**C4B63_13g191 – Uncharacterized protein in Trypanosoma cruzi**

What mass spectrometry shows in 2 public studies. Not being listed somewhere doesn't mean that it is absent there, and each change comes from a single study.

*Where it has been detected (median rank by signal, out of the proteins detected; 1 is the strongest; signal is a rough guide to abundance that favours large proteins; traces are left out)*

- cultured cells  no. 1400 of 3200 (1 study)
- trypomastigotes  no. 1400 of 2300 (1 study)
- cultured cells (Trypanosoma cruzi with Rattus norvegicus)  no. 1700 of 3100 (1 study)

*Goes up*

- metacyclic trypomastigotes vs epimastigotes [Trypanosoma cruzi Sylvio X10 metacyclic trypomastigotes purified from culture vs Trypanosoma cruzi Sylvio X10 epimastigotes from axenic culture]: 13x (n=4)
- amastigotes vs epimastigotes [Trypanosoma cruzi Sylvio X10 amastigotes purified from infected H9-C2 cardiomyocyte cultures vs Trypanosoma cruzi Sylvio X10 epimastigotes from axenic culture]: 9.6x (n=4)
- cell-derived trypomastigotes vs epimastigotes [Trypanosoma cruzi Sylvio X10 cell culture-derived trypomastigotes from infected H9-C2 cardiomyocyte cultures vs Trypanosoma cruzi Sylvio X10 epimastigotes from axenic culture]: 12x (n=4)